== Rhizobium favelukesii Acetylglutamate kinase (argB) ==

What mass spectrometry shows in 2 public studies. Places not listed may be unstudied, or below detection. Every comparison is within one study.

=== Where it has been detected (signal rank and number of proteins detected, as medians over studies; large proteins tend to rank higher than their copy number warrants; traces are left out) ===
cultured cells; rank 230 of 3300 (1 study)

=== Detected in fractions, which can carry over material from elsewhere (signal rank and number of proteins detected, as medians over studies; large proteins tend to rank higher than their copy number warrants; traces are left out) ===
cultured cells, membranes; rank 99 of 2800 (1 study)
cultured cells, cytosol; rank 200 of 1800 (1 study)